# Homo sapiens Cartilage oligomeric matrix protein (COMP) [P49747]

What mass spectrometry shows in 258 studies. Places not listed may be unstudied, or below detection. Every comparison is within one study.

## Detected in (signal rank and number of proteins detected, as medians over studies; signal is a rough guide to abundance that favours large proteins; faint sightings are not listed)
* outer annulus fibrosus | rank 1 of 1500 (1 study)
* inner annulus fibrosus | rank 2 of 970 (1 study)
* NP/inner annulus fibrosus | rank 3 of 990 (1 study)
* articular cartilage | rank 4 of 630 (3 studies, 4 to 10)
* articular cartilage middle zone | rank 3 of 110 (1 study)
* articular cartilage deep zone | rank 3 of 99 (1 study)
* nucleus pulposus | rank 7 of 450 (2 studies, 3 to 11)
* articular cartilage superficial zone | rank 5 of 120 (1 study)
* intervertebral disc | rank 12 of 750 (2 studies, 7 to 18)
* muscle-tendon tissue | rank 37 of 3000 (1 study)
* cartilage chondrocytes | rank 44 of 3100 (1 study)
* palmar fascia | rank 11 of 160 (1 study)
* annulus fibrosus | rank 10 of 100 (1 study)
* aortic valve | rank 88 of 3800 (1 study)
* mitral valve | rank 68 of 1900 (2 studies, 25 to 110)
* intervertebral disc (Homo sapiens with Mycobacterium tuberculosis) | rank 69 of 1400 (1 study)
* cartilage | rank 49 of 620 (1 study)
* articular chondrocytes | rank 180 of 7200 (1 study)
* pancreatic tumor stroma | rank 140 of 1900 (1 study)
* amniotic fluid | rank 160 of 1700 (2 studies, 120 to 200)
* sonicate fluid | rank 170 of 1900 (2 studies, 140 to 190)
* exhaled breath condensate (Homo sapiens with Mycobacterium tuberculosis) | rank 65 of 240 (1 study)
* wound fluid | rank 120 of 750 (1 study)
* pancreatic tumor | rank 360 of 5100 (4 studies, 290 to 770)
* synovial membrane | rank 460 of 7000 (1 study)
* synovial fluid | rank 130 of 310 (3 studies, 130 to 150)
* thoracic aorta | rank 610 of 6800 (1 study)
* seroma fluid | rank 120 of 210 (1 study)
* chorionic villi | rank 390 of 1500 (1 study)
* urine | rank 340 of 1100 (11 studies, middle half 190 to 480)
* blood plasma | rank 240 of 480 (28 studies, middle half 200 to 250)
* lymph node perfusate | rank 440 of 1500 (1 study)
* mural thrombus | rank 480 of 1700 (1 study)
* blood serum | rank 240 of 450 (7 studies, 150 to 380)
* left atrium | rank 840 of 5300 (1 study)
* bone marrow mesenchymal stromal cells | rank 1000 of 5800 (1 study)
* anus | rank 690 of 2600 (1 study)
* OE19 cells | rank 790 of 3200 (1 study)
* vertebral bone marrow | rank 390 of 760 (1 study)
* left atrial appendage | rank 680 of 2200 (1 study)
* infrarenal aorta | rank 700 of 2300 (1 study)
* placenta barrier model | rank 1200 of 7000 (1 study)
* vertebra | rank 1100 of 5700 (1 study)
* aqueous humor | rank 490 of 1100 (3 studies, 480 to 800)
* pancreatic stroma | rank 670 of 2000 (1 study)
* surgical drain fluid | rank 630 of 1700 (1 study)
* skin | rank 940 of 3400 (7 studies, 440 to 2000)
* dermis | rank 820 of 2500 (2 studies, 490 to 1100)
* carotid artery | rank 780 of 2200 (1 study)
* follicular fluid | rank 550 of 980 (1 study)
* organotypic epidermis | rank 1500 of 6700 (1 study)
* cerebrospinal fluid | rank 620 of 1100 (10 studies, middle half 460 to 660)
* left ventricle myocardium | rank 1000 of 2800 (1 study)
* ovarian carcinoma | rank 1300 of 4400 (1 study)
* synovial fibroblasts | rank 1500 of 6000 (1 study)
* dermal interstitial fluid | rank 720 of 1300 (1 study)
* WI-38 cells | rank 1000 of 2500 (1 study)
* femoral artery | rank 1200 of 3600 (1 study)
* drain fluid | rank 780 of 1500 (1 study)
* melanoma | rank 1600 of 6100 (2 studies, 1400 to 1800)
* THP-1 cells (Homo sapiens with Semliki Forest virus) | rank 1500 of 4900 (1 study)
* breast tumor | rank 1200 of 2900 (5 studies, 700 to 1600)
* metastatic pancreatic ductal adenocarcinoma tumor | rank 1900 of 7000 (1 study)
* oral squamous cell carcinoma tissue | rank 970 of 1700 (1 study)
* carotid atherosclerotic plaque | rank 1300 of 3000 (2 studies, 1000 to 1700)
* 3D bone model | rank 1400 of 3300 (1 study)
* liver metastasis | rank 2000 of 7000 (1 study)
* pancreatic tumor epithelium | rank 1400 of 3200 (1 study)
* breast | rank 2000 of 5900 (3 studies, 300 to 2900)
* ovarian tumor | rank 2200 of 6800 (2 studies, 1900 to 2500)
* peripheral blood leukemia cells | rank 2000 of 5600 (1 study)
* CHME3 cells | rank 1800 of 3800 (1 study)
* pleura | rank 2200 of 5500 (1 study)
* fibroblastic foci | rank 1500 of 2700 (1 study)
* thyroid gland | rank 1900 of 4100 (2 studies, 1700 to 2100)
* AML blasts | rank 2200 of 5000 (1 study)
* NT2-D1 cells | rank 2200 of 5000 (1 study)
* lung | rank 2100 of 4700 (5 studies, 740 to 4100)
* left ventricle | rank 2200 of 5000 (1 study)
* CD8+ CAR-T cells | rank 2500 of 6400 (1 study)
* umbilical cord blood | rank 1500 of 2200 (1 study)
* liver spheroids | rank 2500 of 5900 (1 study)
* gingival crevicular fluid (Homo sapiens with microbial community) | rank 1600 of 2500 (1 study)
* meninges | rank 1900 of 3100 (1 study)
* NCI-H660 cells | rank 3500 of 9500 (1 study)
* lung tumor | rank 2800 of 5900 (2 studies, 2200 to 3400)
* right atrial appendage | rank 2300 of 3900 (1 study)
* right atrium | rank 2800 of 5300 (1 study)
* KM12SM cells | rank 3100 of 6700 (1 study)
* dermal fibroblasts | rank 2700 of 5000 (5 studies, 860 to 3700)
* low-density neutrophils | rank 2200 of 3100 (1 study)
* interventricular septum | rank 2900 of 5400 (1 study)
* A431 cells | rank 2700 of 4400 (1 study)
* 22Rv1 cells | rank 3200 of 6100 (2 studies, 1700 to 4700)
* oral squamous cell carcinoma | rank 2800 of 4600 (1 study)
* MRC-5 cells (Homo sapiens with Simian adenovirus Y25 with Severe acute respiratory syndrome coronavirus 2) | rank 3300 of 5900 (1 study)
* pancreatic neuroendocrine neoplasm | rank 3600 of 7000 (1 study)
* HEL cells | rank 3200 of 5500 (1 study)
* foreskin fibroblasts | rank 3700 of 7200 (1 study)
* peripheral blood mononuclear cells | rank 3400 of 5900 (1 study)
* liver | rank 3200 of 5300 (2 studies, 2900 to 3600)
* MRC-5 cells | rank 3500 of 5900 (1 study)
* bile duct | rank 3100 of 4600 (1 study)
* colorectal tumor | rank 4000 of 7000 (2 studies, 1400 to 6500)
* exocrine pancreas parenchyma | rank 3800 of 5900 (1 study)
* skull | rank 3600 of 5100 (1 study)
* MDA-MB-231 cells | rank 4200 of 6400 (1 study)
* SW480 cells | rank 4500 of 6900 (1 study)
* head and neck squamous cell carcinoma tumor | rank 5300 of 9200 (1 study)
* LP-1 cells | rank 5500 of 8100 (1 study)
* OPM-2 cells | rank 5600 of 8100 (1 study)
* embryoid bodies | rank 5900 of 8900 (1 study)

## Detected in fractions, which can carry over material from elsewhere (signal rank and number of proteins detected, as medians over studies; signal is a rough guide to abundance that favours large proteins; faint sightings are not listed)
* osteochondral explant culture medium, culture medium | rank 2 of 450 (1 study)
* articular cartilage explants, culture medium | rank 4 of 460 (1 study)
* anterior tibialis tendon, fascicles | rank 4 of 78 (1 study)
* palmar fascia, decellularized extracellular matrix | rank 10 of 430 (1 study)
* palmar fascia, culture medium | rank 6 of 140 (1 study)
* Achilles tendon, fascicles | rank 5 of 59 (1 study)
* mesenchymal stromal cells, culture medium | rank 11 of 150 (1 study)
* Achilles tendon, interfascicular matrix | rank 9 of 95 (1 study)
* pancreatic cells, culture medium | rank 19 of 370 (1 study)
* bone marrow mesenchymal stromal cells, culture medium | rank 49 of 1900 (1 study)
* synovial fluid, depleted of abundant proteins | rank 22 of 350 (1 study)
* adipose-derived mesenchymal stromal cells, culture medium | rank 36 of 870 (4 studies, 8 to 140)
* anterior tibialis tendon, interfascicular matrix | rank 14 of 110 (1 study)
* adipose-derived stem cells, culture medium | rank 37 of 700 (1 study)
* dermal fibroblasts, culture medium | rank 37 of 540 (3 studies, 21 to 43)
* aortic valve, core matrisome extract | rank 63 of 740 (1 study)
* amniotic fluid, depleted of abundant proteins (Homo sapiens with Human cytomegalovirus) | rank 79 of 960 (1 study)
* brain microvascular endothelial cells, extracellular vesicles | rank 110 of 1500 (1 study)
* mesenchymal stromal cells, extracellular vesicles | rank 190 of 2200 (1 study)
* MCF-7 cells, extracellular vesicles | rank 210 of 2100 (1 study)
* ascites, depleted of abundant proteins | rank 98 of 420 (1 study)
* bone marrow mesenchymal stem cells, culture medium | rank 160 of 870 (1 study)
* blood serum, depleted of abundant proteins | rank 150 of 740 (7 studies, 91 to 230)
* 3D bone model, culture medium | rank 270 of 2300 (1 study)
* MDA-MB-231 cells, culture medium | rank 280 of 2500 (2 studies, 220 to 340)
* RL95-2 cells, extracellular vesicles | rank 220 of 1400 (1 study)
* blood plasma, depleted of abundant proteins | rank 170 of 860 (11 studies, middle half 130 to 230)
* pancreatic stellate cells, culture medium | rank 220 of 1100 (1 study)
* HCC4018 cells, culture medium | rank 290 of 1500 (1 study)
* aorta, heparin cation exchange peak | rank 360 of 1900 (1 study)
* aorta, anion exchange late peak | rank 280 of 1200 (1 study)
* AsPC-1 cells, culture medium | rank 310 of 1300 (1 study)
* ASC52telo cells, extracellular vesicles | rank 530 of 3700 (1 study)
* stem cells from human exfoliated deciduous teeth, culture medium | rank 410 of 2100 (1 study)
* JEG-3 cells, extracellular vesicles | rank 380 of 1600 (1 study)
* cerebrospinal fluid, bead-enriched fraction | rank 360 of 1300 (1 study)
* dental pulp stem cells, culture medium | rank 500 of 2300 (1 study)
* adipocytes, culture medium | rank 420 of 1600 (1 study)
* MOLM-14 cells, extracellular vesicles | rank 580 of 2800 (1 study)
* aorta, whole extract | rank 530 of 2000 (1 study)
* foreskin fibroblasts, cytoplasm | rank 1600 of 5900 (1 study)

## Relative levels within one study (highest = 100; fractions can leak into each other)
* foreskin fibroblasts 100, embryoid bodies 48, embryonic stem cells 13
* vertebra 100, skull 26
* fractions of blood plasma: depleted of abundant proteins 100, extracellular vesicles 21
* fractions of aorta: anion exchange late peak 100, whole extract 47, anion exchange early peak 43
* fractions of MDA-MB-231 cells: large extracellular vesicles 100, small extracellular vesicles 58, motile vesicles 7

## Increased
* inflammatory cytokines (TNF-alpha, IL-6, sIL-6R) vs untreated, in culture medium of human articular cartilage explants: 2.7-fold (n=3, technical repeats)
* osteogenic induction for 14 days vs growth medium (day 0), mock control cells, in human ASC/TERT1 adipose-derived mesenchymal stem cells carrying an empty vector: quantified only in mock day 14 (n=3)
* 4 months after COVID-19 vs acute phase, in serum from human adults depleted of abundant proteins: 5.7-fold (n=16)
* 3 months postpartum vs third trimester of pregnancy, in serum from mothers in a mother-infant cohort: 4.1-fold (n=22)
* adipogenic differentiation (14 days) vs undifferentiated, in human bone marrow-derived mesenchymal stromal cells expanded in culture: 12-fold (n=5)
* triple-negative breast tumor vs matched adjacent non-tumor tissue, in surgically resected breast tissue from patients with triple-negative breast cancer: 3.4-fold (n=9)
* embryoid bodies vs iPSCs, in embryoid bodies differentiated from human hi12 iPSCs vs human hi12 induced pluripotent stem cells: 1.5-fold (n=3)
* embryoid body differentiation vs undifferentiated stem cells, in embryoid bodies differentiated from human HS980 embryonic stem cells vs human HS980 embryonic stem cells: 3.6-fold (n=3)
* RSL3 vs vehicle (DMSO), in human HT-1080 fibrosarcoma cells: 2.2-fold (n=3)
* hydrogen peroxide (2 h, lysed 24 h later) vs untreated, in proliferative early-passage human IMR90 lung fibroblasts: 2.2-fold (n=3)
* aortic valve stenosis vs mitral valve regurgitation, in left ventricular myocardial tissue of human adults: 17-fold (n=17)
* idiopathic pulmonary fibrosis vs non-ILD control, in insoluble ECM fraction of human lung tissue: 14-fold (n=5)
* IGF1 supplementation vs none, day 9 of differentiation, in primary human myotubes differentiated in culture from skeletal muscle myoblasts in serum-free medium: 1.6-fold (n=4)
* TGFb1 (20 ng/ml, 5 h) vs untreated, both with control siRNA, in conditioned medium of immortalized Duchenne muscular dystrophy human myotubes: 9.8-fold (n=3)
* BCL2 inhibitor (72 h) vs DMSO, in human high-grade serous ovarian cancer cells: 2.5-fold (n=3)
* 10 µM TCBPA vs DMSO (4 days), in in vitro differentiated human SGBS adipocytes: 1.8-fold (n=4)
* Semliki Forest virus infection vs mock, in human THP-1 cells: 1.9-fold (n=4)
* reconditioning with whole blood vs decellularized, in tissue-engineered human veins: 2.9-fold (n=15)

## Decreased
* HSL siRNA knockdown vs control GFP siRNA, in conditioned medium of human adipocytes differentiated in culture from adipose-derived stem cells: 16-fold (n=8)
* adrenocortical tumour vs normal adrenal tissue, in adrenal gland tissue from children: 1.8-fold (n=32)
* dilated cardiomyopathy vs healthy controls, in blood plasma of adult humans depleted of 14 abundant proteins: 1.5-fold (n=25)
* wild-type toxigenic S. Typhi infection at diagnosis vs baseline before infection, in immunodepleted blood plasma of adult volunteers in a typhoid challenge study: 1.6-fold (n=10)
* cholangiocarcinoma vs normal, in abundant-protein-depleted serum from human adults: 1.7-fold (n=10)
* COVID-19 patients vs healthy controls, in high-abundance-protein-depleted serum from adult humans: 2-fold (n=7)
* ventilator-associated pneumonia vs healthy controls, in serum from human adults: 2.4-fold (n=4)
* P2 + P5 peptides vs untreated, in secreted proteins in serum-free culture supernatant of primary human dermal fibroblasts: quantified only in control (n=3)
* 100 µM vemurafenib vs DMSO control (1 h), in cultured human dermal microvascular endothelial cells from foreskin: 2.1-fold (n=3)
* rosiglitazone vs solvent control, in adipocytes differentiated in culture from stromal vascular fraction cells of human subcutaneous adipose tissue: 2.3-fold (n=7)
* 5 uM alpha-amanitin (24 h) vs DMSO control, in secretome (conditioned medium) of human Huh-7 cells: 1.7-fold (n=2)
* Inflachromene (5 days) vs untreated, in proliferative early-passage human IMR90 lung fibroblasts: 10-fold (n=3)
* erdafitinib-resistant vs parental, in human JMSU1 bladder cancer cells: 3.5-fold (n=3)
* palbociclib (7 days) vs DMSO, in serum-free culture medium of human MDA-MB-231 breast cancer cells: 1.7-fold (n=3)
* rosiglitazone vs DMSO (8 days), in in vitro differentiated human SGBS adipocytes: 2.1-fold (n=3)
* 10 µM TBBPS vs DMSO (8 days), in in vitro differentiated human SGBS adipocytes: 2-fold (n=4)
* FT671 vs DMSO, undifferentiated, in human SH-SY5Y neuroblastoma cells: 2.2-fold (n=3)
* 2 days after wounding vs 1 day after wounding, in full-thickness skin biopsies from leg wounds of healthy older adults: 1.5-fold (n=14)
* 7 days after wounding vs 1 day after wounding, in full-thickness skin biopsies from leg wounds of healthy older adults: 1.8-fold (n=14)
* periprosthetic joint infection vs non-infectious arthroplasty failure, in sonicate fluid from arthroplasty components removed at revision surgery from people: 3.6-fold (n=24)
* TNF plus cycloheximide (24 h) vs before treatment, in culture supernatant of human THP-1 cells: 5.8-fold (n=4)
* Crohn's disease vs healthy controls, in urine of human adults: 10-fold (n=50)

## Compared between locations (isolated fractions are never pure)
* anion exchange late peak vs protein extract, in guanidine-HCl extracts of thoracic aortic aneurysm tissue from patients: 2.1-fold higher (n=3)
* anion exchange late peak vs early peak, in guanidine-HCl extracts of thoracic aortic aneurysm tissue from patients: 2.7-fold higher (n=3)
* EV-rich SEC fraction vs bulk protein SEC fraction, in Homo sapiens ascites: 3.2-fold lower (n=12)
* foreskin fibroblasts vs HS980 embryonic stem cells, in Homo sapiens: 7.5-fold higher (n=3)
* MoVes vs small EVs, in extracellular vesicles from human MDA-MB-231 breast cancer cells: 7.8-fold lower (n=3)
* stroma vs tumor epithelium, in Homo sapiens: 21-fold higher (n=15)
* PC3 vs 22RV1 cells, both vehicle controls in full medium, in Homo sapiens: 2.3-fold lower (n=2)
* right atrium vs left atrium, in human heart tissue biopsies from patients undergoing mitral valve surgery: 9.4-fold lower (n=3)
* skull vs vertebra, in Homo sapiens: 3.8-fold lower (n=15)
* subacromial bursa vs supraspinatus tendon, in Homo sapiens: 5.3-fold lower (n=7)
* synovial fluid vs blood plasma, in Homo sapiens: 5.8-fold higher (n=9)